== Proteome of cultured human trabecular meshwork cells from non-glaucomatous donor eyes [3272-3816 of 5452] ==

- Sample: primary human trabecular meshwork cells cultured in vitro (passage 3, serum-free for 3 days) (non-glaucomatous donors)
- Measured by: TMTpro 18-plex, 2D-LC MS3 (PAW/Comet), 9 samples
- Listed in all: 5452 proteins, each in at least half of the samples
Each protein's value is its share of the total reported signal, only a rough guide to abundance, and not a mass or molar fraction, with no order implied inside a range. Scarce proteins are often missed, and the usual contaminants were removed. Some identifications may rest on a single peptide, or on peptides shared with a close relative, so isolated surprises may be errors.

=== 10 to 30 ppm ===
gene,protein_id
AAAS,Q9NRG9
ABCA8,O94911
ABCC4,O15439
ABHD17B,Q5VST6
ACE,P12821
ACOT8,O14734
ACSF3,Q4G176
ACTR1B,P42025
ADI1,Q9BV57
ADIRF,Q15847
ADNP,Q9H2P0
AGO1,Q9UL18
AGPAT1,Q99943
AHCTF1,Q8WYP5
AIFM2,Q9BRQ8
AK5,Q9Y6K8
AKAP17A,Q02040
AKT2,P31751
ALDH16A1,Q8IZ83
ALG11,Q2TAA5
ALG12,Q9BV10
ALG9,Q9H6U8
AMPD3,Q01432
ANK3,Q12955
ANKRD44,Q8N8A2
AOC3,Q16853
APIP,Q96GX9
APOBEC3C,Q9NRW3
APOD,P05090
AQP1,P29972
ARFIP2,P53365
ARL3,P36405
ARMC6,Q6NXE6
ARVCF,O00192
ASMTL,O95671
ATL2,Q8NHH9
ATP11B,Q9Y2G3
ATP6V0A2,Q9Y487
ATP6V1G1,O75348
B3GAT3,O94766
B3GLCT,Q6Y288
BAG5,Q9UL15
BCAR1,P56945
BCAR3,O75815
BCAT1,P54687
BCCIP,Q9P287
BCR,P11274
BMP2K,Q9NSY1
BNIP1,Q12981
BOLA2,Q9H3K6
BRCC3,P46736
BST1,Q10588
BTF3L4,Q96K17
BUD31,P41223
C11orf54,Q9H0W9
C1R,P00736
C2CD2,Q9Y426
C4orf36,Q96KX1
CAMLG,P49069
CARMIL1,Q5VZK9
CBARP,Q8N350
CCDC168,Q8NDH2
CCNYL1,Q8N7R7
CDC42EP1,Q00587
CDH13,P55290
CDK1,P06493
CDK11B,P21127
CDK4,P11802
CDK7,P50613
CDKN2AIP,Q9NXV6
CEMIP2,Q9UHN6
CEP131,Q9UPN4
CERCAM,Q5T4B2
CFAP20,Q9Y6A4
CHCHD1,Q96BP2
CHMP5,Q9NZZ3
CHMP6,Q96FZ7
CHP1,Q99653
CHPF,Q8IZ52
CLMN,Q96JQ2
CLN5,O75503
CLTA,P09496
CLUH,O75153
CMTR1,Q8N1G2
CNOT4,O95628
CNOT7,Q9UIV1
CNRIP1,Q96F85
CNST,Q6PJW8
COA6,Q5JTJ3
COL11A1,P12107
COL5A1,P20908
COL5A2,P05997
COMMD1,Q8N668
COMMD10,Q9Y6G5
COMMD9,Q9P000
COPS7B,Q9H9Q2
COQ8A,Q8NI60
COX14,Q96I36
COX7A2L,O14548
CP,P00450
CPS1,P31327
CST4,P01036
CSTF2,P33240
CTBP2,P56545
CYP19A1,P11511
CYP2U1,Q7Z449
DAPK1,P53355
DCAKD,Q8WVC6
DCPS,Q96C86
DCTN5,Q9BTE1
DCUN1D3,Q8IWE4
DDX41,Q9UJV9
DDX50,Q9BQ39
DDX54,Q8TDD1
DEGS1,O15121
DENR,O43583
DERL2,Q9GZP9
DGUOK,Q16854
DHODH,Q02127
DHX37,Q8IY37
DHX38,Q92620
DIP2C,Q9Y2E4
DMD,P11532
DNAJB12,Q9NXW2
DNAJB2,P25686
DNAJC16,Q9Y2G8
DNMT1,P26358
DOCK9,Q9BZ29
DPF2,Q92785
DTD1,Q8TEA8
EDEM3,Q9BZQ6
EEF2K,O00418
EGLN1,Q9GZT9
EHBP1L1,Q8N3D4
EIF1B,O60739
ELAC2,Q9BQ52
EMC10,Q5UCC4
EMC4,Q5J8M3
EML3,Q32P44
ENSA,O43768
EPN1,Q9Y6I3
EPS15L1,Q9UBC2
ERAL1,O75616
ERGIC2,Q96RQ1
ERI1,Q8IV48
EXD2,Q9NVH0
EXOSC1,Q9Y3B2
EXOSC5,Q9NQT4
EXT2,Q93063
FAH,P16930
FAM50A,Q14320
FASTKD5,Q7L8L6
FBXL18,Q96ME1
FBXL2,Q9UKC9
FBXL20,Q96IG2
FBXO3,Q9UK99
FCHO2,Q0JRZ9
FLAD1,Q8NFF5
FOXRED1,Q96CU9
FRMD6,Q96NE9
FRYL,O94915
FXN,Q16595
GABARAPL2,P60520
GALM,Q96C23
GEMIN5,Q8TEQ6
GIT1,Q9Y2X7
GLMN,Q92990
GLT8D2,Q9H1C3
GNPNAT1,Q96EK6
GOLIM4,O00461
GOLT1B,Q9Y3E0
GPD1L,Q8N335
GPR107,Q5VW38
GSTT1,P30711
GTF2F1,P35269
GTF2H4,Q92759
GTPBP1,O00178
GUCY1A1,Q02108
GUF1,Q8N442
GUSB,P08236
H2AC4,P04908
HACL1,Q9UJ83
HDAC1,Q13547
HDAC2,Q92769
HDAC3,O15379
HEATR5B,Q9P2D3
HECTD3,Q5T447
HEG1,Q9ULI3
HIKESHI,Q53FT3
HLA-B,P01889
HLA-E,P13747
HPS3,Q969F9
HRAS,P01112
HSF1,Q00613
HSPB7,Q9UBY9
HSPBP1,Q9NZL4
HYCC1,Q9BYI3
IFT74,Q96LB3
IGFBP3,P17936
IGLL5,B9A064
IGSF8,Q969P0
INTS14,Q96SY0
ISLR,O14498
ITPR2,Q14571
ITPRIP,Q8IWB1
ITSN2,Q9NZM3
JAGN1,Q8N5M9
JAK1,P23458
KCTD10,Q9H3F6
KDELR1,P24390
KDM1A,O60341
KIAA2013,Q8IYS2
KIDINS220,Q9ULH0
KLC2,Q9H0B6
KLHL22,Q53GT1
KPNA1,P52294
L2HGDH,Q9H9P8
LAMA3,Q16787
LHPP,Q9H008
LIMD1,Q9UGP4
LIPA,P38571
LMBRD2,Q68DH5
LPIN1,Q14693
LPO,P22079
LPXN,O60711
LRP10,Q7Z4F1
LRRFIP1,Q32MZ4
LRRFIP2,Q9Y608
LSM2,Q9Y333
LSM7,Q9UK45
LTN1,O94822
LYNX1,P0DP58
LYPLA1,O75608
LYPLA2,O95372
MAGED1,Q9Y5V3
MAN2B2,Q9Y2E5
MAP2K3,P46734
MAP2K4,P45985
MAPRE2,Q15555
MARK2,Q7KZI7
MAT2B,Q9NZL9
MBD2,Q9UBB5
METTL3,Q86U44
MFAP1,P55081
MGAT2,Q10469
MIA2,Q96PC5
MICALL2,Q8IY33
MINK1,Q8N4C8
MKRN2,Q9H000
MLYCD,O95822
MMAA,Q8IVH4
MON1B,Q7L1V2
MOSPD1,Q9UJG1
MPHOSPH10,O00566
MPI,P34949
MRAS,O14807
MRM3,Q9HC36
MRPL10,Q7Z7H8
MRPL14,Q6P1L8
MRPL18,Q9H0U6
MRPL21,Q7Z2W9
MRPL22,Q9NWU5
MRPL23,Q16540
MRPL39,Q9NYK5
MRPL50,Q8N5N7
MRPL55,Q7Z7F7
MRPL57,Q9BQC6
MRPS2,Q9Y399
MSH6,P52701
MSRA,Q9UJ68
MSRB2,Q9Y3D2
MT-CO1,P00395
MTA1,Q13330
MTFMT,Q96DP5
MTFR1L,Q9H019
MTIF3,Q9H2K0
MTMR10,Q9NXD2
MTX1,Q13505
MYH14,Q7Z406
MYH8,P13535
MYO19,Q96H55
MYOZ1,Q9NP98
NAE1,Q13564
NAPRT,Q6XQN6
NARS2,Q96I59
NCALD,P61601
NCOA5,Q9HCD5
NCOA7,Q8NI08
NCOR2,Q9Y618
NDNF,Q8TB73
NDRG1,Q92597
NDUFB4,O95168
NDUFS7,O75251
NEFM,P07197
NELFB,Q8WX92
NEU1,Q99519
NHLRC3,Q5JS37
NIT1,Q86X76
NMD3,Q96D46
NMT2,O60551
NOB1,Q9ULX3
NOC4L,Q9BVI4
NOL7,Q9UMY1
NOVA1,P51513
NR3C1,P04150
NRAS,P01111
NSA2,O95478
NT5C,Q8TCD5
NUBP1,P53384
NUBPL,Q8TB37
NUDT12,Q9BQG2
NUMBL,Q9Y6R0
NUP35,Q8NFH5
NUP50,Q9UKX7
NUP85,Q9BW27
OAS3,Q9Y6K5
OGFRL1,Q5TC84
OSBPL1A,Q9BXW6
OSBPL5,Q9H0X9
OSMR,Q99650
OVCA2,Q8WZ82
OXR1,Q8N573
OXSM,Q9NWU1
PAK1,Q13153
PAK1IP1,Q9NWT1
PAM,P19021
PARS2,Q7L3T8
PCDHGC5,Q9Y5F6
PDCD5,O14737
PDE4B,Q07343
PDZD8,Q8NEN9
PEDS1,A5PLL7
PFDN1,O60925
PGGT1B,P53609
PGM5,Q15124
PHF14,O94880
PHIP,Q8WWQ0
PIH1D1,Q9NWS0
PIP4K2B,P78356
PIP4K2C,Q8TBX8
PITHD1,Q9GZP4
PITPNC1,Q9UKF7
PLA2G15,Q8NCC3
PLCB1,Q9NQ66
PLD1,Q13393
PLEKHA5,Q9HAU0
PLEKHM2,Q8IWE5
PLGRKT,Q9HBL7
PLIN4,Q96Q06
PLPBP,O94903
PLRG1,O43660
PLSCR3,Q9NRY6
PLSCR4,Q9NRQ2
POLR1A,O95602
POLR2C,P19387
POLR3A,O14802
PPFIA1,Q13136
PPP1R12C,Q9BZL4
PPP1R8,Q12972
PPP2CB,P62714
PPP2R5A,Q15172
PREPL,Q4J6C6
PRRC2B,Q5JSZ5
PSME4,Q14997
PTGER2,P43116
PTN,P21246
PTPN13,Q12923
PTPN14,Q15678
PUDP,Q08623
PUM1,Q14671
PUS1,Q9Y606
PUS7,Q96PZ0
QKI,Q96PU8
QRICH1,Q2TAL8
QRSL1,Q9H0R6
QTRT2,Q9H974
RAB22A,Q9UL26
RAB33B,Q9H082
RAB6D,Q53S08
RAD23A,P54725
RAF1,P04049
RANBP6,O60518
RAPGEF1,Q13905
RASA2,Q15283
RBBP4,Q09028
RCOR1,Q9UKL0
REEP3,Q6NUK4
RELA,Q04206
RETREG2,Q8NC44
RFC5,P40937
RFT1,Q96AA3
RIN1,Q13671
RPL7L1,Q6DKI1
RPP40,O75818
RRP15,Q9Y3B9
RSPRY1,Q96DX4
RTCA,O00442
RTF2,Q9BY42
SAMD8,Q96LT4
SAMD9L,Q8IVG5
SCARF2,Q96GP6
SDF2,Q99470
SEC11C,Q9BY50
SELENOT,P62341
SEMA3B,Q13214
SEMA3G,Q9NS98
SENP3,Q9H4L4
SEPTIN6,Q14141
SEPTIN8,Q92599
SERINC3,Q13530
SERPING1,P05155
SGCB,Q16585
SGTA,O43765
SH3BP4,Q9P0V3
SHFL,Q9NUL5
SIAE,Q9HAT2
SLC15A4,Q8N697
SLC25A22,Q9H936
SLC25A25,Q6KCM7
SLC30A4,O14863
SLC30A7,Q8NEW0
SLC7A11,Q9UPY5
SLIT3,O75094
SMARCA2,P51531
SMG8,Q8ND04
SMN1,Q16637
SMNDC1,O75940
SMPD1,P17405
SNAP29,O95721
SNRPC,P09234
SNX8,Q9Y5X2
SORD,Q00796
SPIDR,Q14159
SPPL2B,Q8TCT7
SRPK2,P78362
SRXN1,Q9BYN0
SSR3,Q9UNL2
STAM2,O75886
STAMBP,O95630
STIM2,Q9P246
STK24,Q9Y6E0
STS,P08842
STX18,Q9P2W9
STXBP4,Q6ZWJ1
SUGP2,Q8IX01
SULT1A1,P50225
SUPT5H,O00267
SUPT6H,Q7KZ85
SURF1,Q15526
SYMPK,Q92797
SYNGAP1,Q96PV0
SYVN1,Q86TM6
TANC1,Q9C0D5
TAOK1,Q7L7X3
TARS2,Q9BW92
TAX1BP3,O14907
TBC1D10A,Q9BXI6
TBC1D10B,Q4KMP7
TBC1D20,Q96BZ9
TBC1D24,Q9ULP9
TBC1D5,Q92609
TCEAL4,Q96EI5
TDRD7,Q8NHU6
TENM4,Q6N022
TEX2,Q8IWB9
THEM4,Q5T1C6
THSD4,Q6ZMP0
TIGAR,Q9NQ88
TIMM13,Q9Y5L4
TIMM21,Q9BVV7
TIMMDC1,Q9NPL8
TM7SF2,O76062
TMA7,Q9Y2S6
TMCO1,Q9UM00
TMEM104,Q8NE00
TMEM106B,Q9NUM4
TMEM184C,Q9NVA4
TMEM87A,Q8NBN3
TMEM87B,Q96K49
TNFAIP8,O95379
TNS2,Q63HR2
TPST1,O60507
TRAPPC1,Q9Y5R8
TRAPPC11,Q7Z392
TRAPPC12,Q8WVT3
TRAPPC2L,Q9UL33
TRAPPC6B,Q86SZ2
TRAPPC9,Q96Q05
TRIQK,Q629K1
TRMT1L,Q7Z2T5
TRPM4,Q8TD43
TRPS1,Q9UHF7
TSPAN9,O75954
TSPYL1,Q9H0U9
TTC1,Q99614
TTC7B,Q86TV6
TTLL12,Q14166
TUBAL3,A6NHL2
TUBGCP3,Q96CW5
TXN2,Q99757
TXNRD3,Q86VQ6
UBAC2,Q8NBM4
UBE2H,P62256
UBE2J1,Q9Y385
UBE2O,Q9C0C9
UBE4B,O95155
UBR1,Q8IWV7
UBR2,Q8IWV8
UFC1,Q9Y3C8
UTP18,Q9Y5J1
VIL1,P09327
VIPAS39,Q9H9C1
VIRMA,Q69YN4
VPS25,Q9BRG1
VPS26B,Q4G0F5
VPS26C,O14972
VPS36,Q86VN1
VPS4A,Q9UN37
VPS4B,O75351
VPS52,Q8N1B4
VTI1A,Q96AJ9
WASHC3,Q9Y3C0
WDFY3,Q8IZQ1
WDR19,Q8NEZ3
WDR3,Q9UNX4
WDR36,Q8NI36
WDR37,Q9Y2I8
WDR43,Q15061
WDR45B,Q5MNZ6
WDR46,O15213
WDR48,Q8TAF3
WDR59,Q6PJI9
WNT5B,Q9H1J7
XPO5,Q9HAV4
YBX3,P16989
YTHDF1,Q9BYJ9
YTHDF2,Q9Y5A9
ZBTB20,Q9HC78
ZC2HC1A,Q96GY0
ZC3H7B,Q9UGR2
ZC3HC1,Q86WB0
ZDHHC20,Q5W0Z9
ZDHHC5,Q9C0B5
ZFYVE16,Q7Z3T8
ZNFX1,Q9P2E3